# mdh (Malate dehydrogenase) in Yersinia pestis

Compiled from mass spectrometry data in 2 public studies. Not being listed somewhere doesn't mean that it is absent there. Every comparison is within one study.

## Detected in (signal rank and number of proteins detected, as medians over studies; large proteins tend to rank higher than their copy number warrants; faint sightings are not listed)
  flea proventriculus (Yersinia pestis with Xenopsylla cheopis)	#29 of 1300 (1 study)
  cultured cells	#260 of 1600 (1 study)

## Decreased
  Yersinia pestis KIM10+ grown in LB broth at 37 °C to mid-exponential phase; hdfR deletion vs wild type, grown at 37 °C: 1.6-fold (n=5)